**Sperm-specific class P protein 34 (ssp-34), Caenorhabditis elegans**

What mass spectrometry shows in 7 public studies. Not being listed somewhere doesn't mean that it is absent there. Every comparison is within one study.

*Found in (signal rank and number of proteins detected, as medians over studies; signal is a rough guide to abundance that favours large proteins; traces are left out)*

adult worm [rank 950 of 2100 (1 study)]
whole body [rank 2100 of 4900 (2 studies, 2000 to 2200)]
whole animal [rank 2500 of 6000 (1 study)]
whole organism [rank 2200 of 3800 (3 studies, 1900 to 2600)]

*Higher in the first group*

single whole adult Caenorhabditis elegans worms; adult day 10 vs adult day 5: 3.5-fold (n=10)
whole adult C. elegans worms; day 15 vs day 1 of adulthood, wild type: 1.9-fold (n=4)
whole 4-day-old adult Caenorhabditis elegans EG1285 unc-47p::GFP GABAergic reporter worms; 200 µg/mL silica nanoparticles vs water mock control: 1.9-fold (n=6)

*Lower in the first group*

single whole adult Caenorhabditis elegans worms; adult day 5 vs adult day 1: 4.8-fold (n=11)